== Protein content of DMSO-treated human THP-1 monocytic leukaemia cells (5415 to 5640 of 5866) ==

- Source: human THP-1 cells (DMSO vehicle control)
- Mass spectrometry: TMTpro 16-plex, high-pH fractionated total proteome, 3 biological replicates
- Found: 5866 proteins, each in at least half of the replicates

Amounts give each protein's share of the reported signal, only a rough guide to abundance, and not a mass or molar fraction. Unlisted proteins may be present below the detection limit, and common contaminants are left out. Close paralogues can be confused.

Vacuolar ATPase assembly protein VMA12 (VMA12) [Q8N511]: 7.3 ppm; Neurogenic locus notch homolog protein 2 (NOTCH2) [Q04721]: 7.3 ppm; Zinc finger HIT domain-containing protein 1 (ZNHIT1) [O43257]: 7.2 ppm; Zinc finger and BTB domain-containing protein 10 (ZBTB10) [Q96DT7]: 7.2 ppm; Folylpolyglutamate synthase, mitochondrial (FPGS) [Q05932]: 7.2 ppm; UBX domain-containing protein 8 (UBXN8) [O00124]: 7.2 ppm; Chloride channel CLIC-like protein 1 (CLCC1) [Q96S66]: 7.2 ppm; Rab9 effector protein with kelch motifs (RABEPK) [Q7Z6M1]: 7.2 ppm; Leucine-rich repeat-containing protein 1 (LRRC1) [Q9BTT6]: 7.2 ppm; RanBP-type and C3HC4-type zinc finger-containing protein 1 (RBCK1) [Q9BYM8]: 7.2 ppm; DNA replication ATP-dependent helicase/nuclease DNA2 (DNA2) [P51530]: 7.2 ppm; Gametogenetin-binding protein 2 (GGNBP2) [Q9H3C7]: 7.2 ppm; Cytohesin-1 (CYTH1) [Q15438]: 7.2 ppm; Fos-related antigen 2 (FOSL2) [P15408]: 7.2 ppm; 8-oxo-dGDP phosphatase NUDT18 (NUDT18) [Q6ZVK8]: 7.2 ppm; Collagen alpha-1(VI) chain (COL6A1) [P12109]: 7.2 ppm; Protein mono-ADP-ribosyltransferase PARP10 (PARP10) [Q53GL7]: 7.2 ppm; RNA-binding region-containing protein 3 (RNPC3) [Q96LT9]: 7.1 ppm; Protein prenyltransferase alpha subunit repeat-containing protein 1 (PTAR1) [Q7Z6K3]: 7.1 ppm; E3 ubiquitin-protein ligase RNF123 (RNF123) [Q5XPI4]: 7.1 ppm; Mitochondrial pyruvate carrier 1 (MPC1) [Q9Y5U8]: 7.1 ppm; E3 ubiquitin-protein ligase TRIM4 (TRIM4) [Q9C037]: 7.1 ppm; Ubiquinone biosynthesis O-methyltransferase, mitochondrial (COQ3) [Q9NZJ6]: 7.1 ppm; Supervillin (SVIL) [O95425]: 7.1 ppm; Protein tyrosine phosphatase type IVA 2 (PTP4A2) [Q12974]: 7.1 ppm; DENN domain-containing protein 1B (DENND1B) [Q6P3S1]: 7 ppm; ADP-ribosylation factor-like protein 8A (ARL8A) [Q96BM9]: 7 ppm; Consortin (CNST) [Q6PJW8]: 7 ppm; ETS domain-containing transcription factor ERF (ERF) [P50548]: 7 ppm.
NACHT, LRR and PYD domains-containing protein 2 (NLRP2) [Q9NX02]: 7 ppm; EKC/KEOPS complex subunit LAGE3 (LAGE3) [Q14657]: 7 ppm; Zinc finger protein 385A (ZNF385A) [Q96PM9]: 7 ppm; tRNA methyltransferase 10 homolog A (TRMT10A) [Q8TBZ6]: 7 ppm; ADP-ribosylation factor-like protein 11 (ARL11) [Q969Q4]: 6.9 ppm; Autophagy-related protein 13 (ATG13) [O75143]: 6.9 ppm; Phosphorylase b kinase regulatory subunit alpha, liver isoform (PHKA2) [P46019]: 6.9 ppm; Low-density lipoprotein receptor-related protein 8 (LRP8) [Q14114]: 6.9 ppm; Actin-related protein 6 (ACTR6) [Q9GZN1]: 6.9 ppm; Sialidase-1 (NEU1) [Q99519]: 6.9 ppm; Mitofusin-1 (MFN1) [Q8IWA4]: 6.9 ppm; Translocating chain-associated membrane protein 1 (TRAM1) [Q15629]: 6.8 ppm; NADH dehydrogenase [ubiquinone] 1 alpha subcomplex assembly factor 3 (NDUFAF3) [Q9BU61]: 6.8 ppm; Rho GTPase-activating protein 12 (ARHGAP12) [Q8IWW6]: 6.8 ppm; Ras GTPase-activating protein 3 (RASA3) [Q14644]: 6.8 ppm; Trophoblast glycoprotein (TPBG) [Q13641]: 6.8 ppm; Glutathione S-transferase Mu 2 (GSTM2) [P28161]: 6.8 ppm; LIM domain kinase 2 (LIMK2) [P53671]: 6.8 ppm; Ankyrin repeat domain-containing protein 11 (ANKRD11) [Q6UB99]: 6.7 ppm; Enhancer of polycomb homolog 2 (EPC2) [Q52LR7]: 6.7 ppm; Carbonic anhydrase 13 (CA13) [Q8N1Q1]: 6.7 ppm; Septin-5 (SEPTIN5) [Q99719]: 6.7 ppm; Transcription factor Sp2 (SP2) [Q02086]: 6.7 ppm; GRIP and coiled-coil domain-containing protein 1 (GCC1) [Q96CN9]: 6.7 ppm; Leukocyte receptor cluster member 1 (LENG1) [Q96BZ8]: 6.6 ppm; CTTNBP2 N-terminal-like protein (CTTNBP2NL) [Q9P2B4]: 6.6 ppm; EH domain-containing protein 2 (EHD2) [Q9NZN4]: 6.5 ppm; AP-1 complex subunit sigma-3 (AP1S3) [Q96PC3]: 6.5 ppm; Microtubule-associated serine/threonine-protein kinase 2 (MAST2) [Q6P0Q8]: 6.5 ppm.
Protein wntless homolog (WLS) [Q5T9L3]: 6.5 ppm; Calcineurin-binding protein cabin-1 (CABIN1) [Q9Y6J0]: 6.5 ppm; Segment polarity protein dishevelled homolog DVL-2 (DVL2) [O14641]: 6.5 ppm; RB1-inducible coiled-coil protein 1 (RB1CC1) [Q8TDY2]: 6.5 ppm; Phosphatidylglycerophosphatase and protein-tyrosine phosphatase 1 (PTPMT1) [Q8WUK0]: 6.5 ppm; N-alpha-acetyltransferase 80 (NAA80) [Q93015]: 6.5 ppm; Huntingtin-interacting protein 1 (HIP1) [O00291]: 6.5 ppm; Molybdopterin synthase catalytic subunit (MOCS2) [O96007]: 6.5 ppm; Beta-1,3-glucosyltransferase (B3GLCT) [Q6Y288]: 6.4 ppm; TBC1 domain family member 1 (TBC1D1) [Q86TI0]: 6.4 ppm; Rap1 GTPase-activating protein 2 (RAP1GAP2) [Q684P5]: 6.4 ppm; NF-kappa-B inhibitor-like protein 1 (NFKBIL1) [Q9UBC1]: 6.4 ppm; Protein lin-9 homolog (LIN9) [Q5TKA1]: 6.4 ppm; PDZ domain-containing protein GIPC3 (GIPC3) [Q8TF64]: 6.4 ppm; E3 SUMO-protein ligase PIAS2 (PIAS2) [O75928]: 6.4 ppm; Vesicle transport through interaction with t-SNAREs homolog 1A (VTI1A) [Q96AJ9]: 6.3 ppm; Uracil phosphoribosyltransferase homolog (UPRT) [Q96BW1]: 6.3 ppm; Protein FAM118B (FAM118B) [Q9BPY3]: 6.3 ppm; Phosphatidylinositol 3-kinase regulatory subunit beta (PIK3R2) [O00459]: 6.3 ppm; S1 RNA-binding domain-containing protein 1 (SRBD1) [Q8N5C6]: 6.2 ppm; DnaJ homolog subfamily C member 15 (DNAJC15) [Q9Y5T4]: 6.2 ppm; POZ-, AT hook-, and zinc finger-containing protein 1 (PATZ1) [Q9HBE1]: 6.2 ppm; Ubiquitin-like protein 7 (UBL7) [Q96S82]: 6.2 ppm; Proline-rich protein 14 (PRR14) [Q9BWN1]: 6.2 ppm; Cell cycle progression protein 1 (CCPG1) [Q9ULG6]: 6.2 ppm; Zinc finger protein 414 (ZNF414) [Q96IQ9]: 6.2 ppm; Cysteine protease ATG4A (ATG4A) [Q8WYN0]: 6.2 ppm; Ragulator complex protein LAMTOR3 (LAMTOR3) [Q9UHA4]: 6.2 ppm; Allergin-1 (MILR1) [Q7Z6M3]: 6.1 ppm.
Very large A-kinase anchor protein (CRYBG3) [Q68DQ2]: 6.1 ppm; Interferon-induced helicase C domain-containing protein 1 (IFIH1) [Q9BYX4]: 6.1 ppm; Exonuclease 3'-5' domain-containing protein 2 (EXD2) [Q9NVH0]: 6 ppm; Protein phosphatase 1 regulatory subunit 15B (PPP1R15B) [Q5SWA1]: 6 ppm; Rab11 family-interacting protein 5 (RAB11FIP5) [Q9BXF6]: 6 ppm; Retinitis pigmentosa 9 protein (RP9) [Q8TA86]: 6 ppm; E3 ubiquitin-protein ligase RLIM (RLIM) [Q9NVW2]: 6 ppm; Ethanolamine kinase 1 (ETNK1) [Q9HBU6]: 6 ppm; Ubiquitin carboxyl-terminal hydrolase MINDY-3 (MINDY3) [Q9H8M7]: 6 ppm; Pre-mRNA-splicing factor SYF2 (SYF2) [O95926]: 6 ppm; Probable RNA polymerase II nuclear localization protein SLC7A6OS (SLC7A6OS) [Q96CW6]: 6 ppm; Suppressor APC domain-containing protein 2 (SAPCD2) [Q86UD0]: 5.9 ppm; Probable D-lactate dehydrogenase, mitochondrial (LDHD) [Q86WU2]: 5.9 ppm; Nuclear respiratory factor 1 (NRF1) [Q16656]: 5.9 ppm; Alpha-1,3/1,6-mannosyltransferase ALG2 (ALG2) [Q9H553]: 5.9 ppm; Tumor protein p53-inducible protein 11 (TP53I11) [O14683]: 5.9 ppm; Integrin alpha-V (ITGAV) [P06756]: 5.9 ppm; Spindlin-1 (SPIN1) [Q9Y657]: 5.8 ppm; Sterile alpha motif domain-containing protein 1 (SAMD1) [Q6SPF0]: 5.8 ppm; CDKN2AIP N-terminal-like protein (CDKN2AIPNL) [Q96HQ2]: 5.8 ppm; Ras-related protein Rab-11A (RAB11A) [P62491]: 5.8 ppm; Male-specific lethal 1 homolog (MSL1) [Q68DK7]: 5.8 ppm; Receptor-interacting serine/threonine-protein kinase 1 (RIPK1) [Q13546]: 5.8 ppm; Spindle and kinetochore-associated protein 2 (SKA2) [Q8WVK7]: 5.7 ppm; Syntaxin-6 (STX6) [O43752]: 5.7 ppm; Protein sel-1 homolog 3 (SEL1L3) [Q68CR1]: 5.7 ppm; Serine/arginine-rich splicing factor 8 (SRSF8) [Q9BRL6]: 5.7 ppm; Synaptojanin-2 (SYNJ2) [O15056]: 5.7 ppm; Inhibitor of growth protein 5 (ING5) [Q8WYH8]: 5.7 ppm.
Insulin-like growth factor-binding protein 7 (IGFBP7) [Q16270]: 5.7 ppm; Platelet glycoprotein 4 (CD36) [P16671]: 5.7 ppm; Phosphatidate phosphatase LPIN2 (LPIN2) [Q92539]: 5.7 ppm; HLA class I histocompatibility antigen, B alpha chain (HLA-B) [P01889]: 5.6 ppm; AP-3 complex subunit mu-2 (AP3M2) [P53677]: 5.6 ppm; Alpha-N-acetylglucosaminidase (NAGLU) [P54802]: 5.6 ppm; Mitochondrial ribosome-associated GTPase 2 (MTG2) [Q9H4K7]: 5.6 ppm; von Willebrand factor A domain-containing protein 8 (VWA8) [A3KMH1]: 5.5 ppm; Meiosis regulator and mRNA stability factor 1 (MARF1) [Q9Y4F3]: 5.5 ppm; sn-1-specific diacylglycerol lipase ABHD11 (ABHD11) [Q8NFV4]: 5.5 ppm; Zinc finger CCHC-type and RNA-binding motif-containing protein 1 (ZCRB1) [Q8TBF4]: 5.5 ppm; Chloride intracellular channel protein 5 (CLIC5) [Q9NZA1]: 5.5 ppm; Kelch-like protein 22 (KLHL22) [Q53GT1]: 5.5 ppm; Ras-related protein Rab-24 (RAB24) [Q969Q5]: 5.5 ppm; E3 ubiquitin-protein ligase ZFP91 (ZFP91) [Q96JP5]: 5.4 ppm; HCLS1-associated protein X-1 (HAX1) [O00165]: 5.4 ppm; Sideroflexin-2 (SFXN2) [Q96NB2]: 5.4 ppm; Histone-lysine N-methyltransferase, H3 lysine-79 specific (DOT1L) [Q8TEK3]: 5.4 ppm; Solute carrier family 26 member 6 (SLC26A6) [Q9BXS9]: 5.3 ppm; Zinc finger CCCH domain-containing protein 8 (ZC3H8) [Q8N5P1]: 5.3 ppm; Ubiquitin carboxyl-terminal hydrolase 38 (USP38) [Q8NB14]: 5.3 ppm; Microtubule-associated protein 10 (MAP10) [Q9P2G4]: 5.3 ppm; Protein Aster-A (GRAMD1A) [Q96CP6]: 5.3 ppm; Phosphatidylinositol N-acetylglucosaminyltransferase subunit Q (PIGQ) [Q9BRB3]: 5.3 ppm; Caveolin-1 (CAV1) [Q03135]: 5.3 ppm; Casein kinase I isoform gamma-2 (CSNK1G2) [P78368]: 5.3 ppm; Zinc finger protein 316 (ZNF316) [A6NFI3]: 5.3 ppm; Kinesin heavy chain isoform 5A (KIF5A) [Q12840]: 5.3 ppm; SUN domain-containing protein 1 (SUN1) [O94901]: 5.3 ppm.
Zinc finger protein 362 (ZNF362) [Q5T0B9]: 5.3 ppm; Proline and serine-rich protein 1 (PROSER1) [Q86XN7]: 5.3 ppm; Ubiquinol-cytochrome c reductase complex assembly factor 4 (UQCC4) [Q4G0I0]: 5.3 ppm; Golgin subfamily A member 8N (GOLGA8N) [F8WBI6]: 5.3 ppm; Splicing factor, arginine/serine-rich 19 (SCAF1) [Q9H7N4]: 5.2 ppm; MIT domain-containing protein 1 (MITD1) [Q8WV92]: 5.2 ppm; Probable ATP-dependent RNA helicase DDX60 (DDX60) [Q8IY21]: 5.2 ppm; SAC3 domain-containing protein 1 (SAC3D1) [A6NKF1]: 5.2 ppm; Transmembrane and coiled-coil domain-containing protein 6 (TMCO6) [Q96DC7]: 5.2 ppm; Hyccin (HYCC1) [Q9BYI3]: 5.2 ppm; GDP-fucose protein O-fucosyltransferase 2 (POFUT2) [Q9Y2G5]: 5.2 ppm; Mitochondrial inner membrane m-AAA protease component paraplegin (SPG7) [Q9UQ90]: 5.2 ppm; Cyclin-T1 (CCNT1) [O60563]: 5.2 ppm; Dolichyldiphosphatase 1 (DOLPP1) [Q86YN1]: 5.2 ppm; E3 ubiquitin-protein ligase TRAF7 (TRAF7) [Q6Q0C0]: 5.1 ppm; Zinc finger protein 654 (ZNF654) [Q8IZM8]: 5.1 ppm; TCF3 fusion partner (TFPT) [P0C1Z6]: 5.1 ppm; 1-acyl-sn-glycerol-3-phosphate acyltransferase alpha (AGPAT1) [Q99943]: 5.1 ppm; Vacuolar fusion protein MON1 homolog B (MON1B) [Q7L1V2]: 5.1 ppm; Transmembrane protein 120A (TMEM120A) [Q9BXJ8]: 5.1 ppm; Zinc fingers and homeoboxes protein 3 (ZHX3) [Q9H4I2]: 5.1 ppm; Chromatin-remodeling ATPase INO80 (INO80) [Q9ULG1]: 5.1 ppm; Transmembrane anterior posterior transformation protein 1 homolog (TAPT1) [Q6NXT6]: 5.1 ppm; Microtubule-associated serine/threonine-protein kinase 3 (MAST3) [O60307]: 5.1 ppm; Magnesium-dependent phosphatase 1 (MDP1) [Q86V88]: 5.1 ppm; CDAN1-interacting nuclease 1 (CDIN1) [Q9Y2V0]: 5.1 ppm; Chondroitin sulfate glucuronyltransferase (CHPF2) [Q9P2E5]: 5.1 ppm; Zinc finger protein 280D (ZNF280D) [Q6N043]: 5 ppm; Roquin-1 (RC3H1) [Q5TC82]: 5 ppm.
E3 ubiquitin-protein ligase UBR3 (UBR3) [Q6ZT12]: 5 ppm; Cyanocobalamin reductase / alkylcobalamin dealkylase (MMACHC) [Q9Y4U1]: 5 ppm; Dedicator of cytokinesis protein 5 (DOCK5) [Q9H7D0]: 5 ppm; Patatin-like phospholipase domain-containing protein 2 (PNPLA2) [Q96AD5]: 5 ppm; Holliday junction recognition protein (HJURP) [Q8NCD3]: 5 ppm; ATPase PAAT (PAAT) [Q9H8K7]: 4.9 ppm; Zinc finger FYVE domain-containing protein 26 (ZFYVE26) [Q68DK2]: 4.9 ppm; Leucine-rich repeat protein 1 (LRR1) [Q96L50]: 4.9 ppm; Sorting nexin-4 (SNX4) [O95219]: 4.9 ppm; BSD domain-containing protein 1 (BSDC1) [Q9NW68]: 4.9 ppm; Coiled-coil-helix-coiled-coil-helix domain-containing protein 5 (CHCHD5) [Q9BSY4]: 4.9 ppm; Myotubularin-related protein 10 (MTMR10) [Q9NXD2]: 4.9 ppm; snRNA-activating protein complex subunit 3 (SNAPC3) [Q92966]: 4.9 ppm; Fibronectin type-III domain-containing protein 3A (FNDC3A) [Q9Y2H6]: 4.9 ppm; E3 ubiquitin-protein ligase RNF10 (RNF10) [Q8N5U6]: 4.9 ppm; Importin-13 (IPO13) [O94829]: 4.9 ppm; Heparan sulfate 2-O-sulfotransferase 1 (HS2ST1) [Q7LGA3]: 4.9 ppm; Ubiquitin-protein ligase E3B (UBE3B) [Q7Z3V4]: 4.9 ppm; DNA-directed RNA polymerase III subunit RPC6 (POLR3F) [Q9H1D9]: 4.9 ppm; Synaptojanin-1 (SYNJ1) [O43426]: 4.8 ppm; RNA-binding protein 47 (RBM47) [A0AV96]: 4.8 ppm; Transcription factor IIIB 50 kDa subunit (BRF2) [Q9HAW0]: 4.8 ppm; Mannosyl-oligosaccharide 1,2-alpha-mannosidase IA (MAN1A1) [P33908]: 4.8 ppm; Flap endonuclease GEN homolog 1 (GEN1) [Q17RS7]: 4.7 ppm; Insulin receptor substrate 2 (IRS2) [Q9Y4H2]: 4.7 ppm; Nuclear envelope pore membrane protein POM 121C (POM121C) [A8CG34]: 4.6 ppm; Protein FAM76A (FAM76A) [Q8TAV0]: 4.6 ppm; CCR4-NOT transcription complex subunit 4 (CNOT4) [O95628]: 4.6 ppm; DNA repair endonuclease XPF (ERCC4) [Q92889]: 4.6 ppm.
Cell division cycle-associated protein 7 (CDCA7) [Q9BWT1]: 4.6 ppm; Transmembrane protein 131 (TMEM131) [Q92545]: 4.6 ppm; Growth arrest-specific protein 6 (GAS6) [Q14393]: 4.6 ppm; ADP-ribosylation factor-related protein 1 (ARFRP1) [Q13795]: 4.6 ppm; Inositol 1,4,5-trisphosphate-gated calcium channel ITPR3 (ITPR3) [Q14573]: 4.6 ppm; Phosphatidate phosphatase LPIN1 (LPIN1) [Q14693]: 4.6 ppm; Mitochondrial import inner membrane translocase subunit Tim17-B (TIMM17B) [O60830]: 4.6 ppm; CLK4-associating serine/arginine rich protein (CLASRP) [Q8N2M8]: 4.6 ppm; E3 ubiquitin-protein ligase AMFR (AMFR) [Q9UKV5]: 4.5 ppm; Programmed cell death protein 2-like (PDCD2L) [Q9BRP1]: 4.5 ppm; Mitogen-activated protein kinase 12 (MAPK12) [P53778]: 4.5 ppm; Adenosylhomocysteinase 3 (AHCYL2) [Q96HN2]: 4.5 ppm; Pantothenate kinase 1 (PANK1) [Q8TE04]: 4.5 ppm; Sodium-dependent lysophosphatidylcholine symporter 1 (MFSD2A) [Q8NA29]: 4.5 ppm; Fanconi anemia core complex-associated protein 100 (FAAP100) [Q0VG06]: 4.5 ppm; TAF6-like RNA polymerase II p300/CBP-associated factor-associated factor 65 kDa subunit 6L (TAF6L) [Q9Y6J9]: 4.5 ppm; Beta-parvin (PARVB) [Q9HBI1]: 4.4 ppm; Protein phosphatase 1 regulatory subunit 35 (PPP1R35) [Q8TAP8]: 4.4 ppm; Homocysteine-responsive endoplasmic reticulum-resident ubiquitin-like domain member 1 protein (HERPUD1) [Q15011]: 4.4 ppm; Septin-8 (SEPTIN8) [Q92599]: 4.4 ppm; Cell death regulator Aven (AVEN) [Q9NQS1]: 4.4 ppm; Choline/ethanolamine kinase (CHKB) [Q9Y259]: 4.4 ppm; DnaJ homolog subfamily B member 4 (DNAJB4) [Q9UDY4]: 4.3 ppm.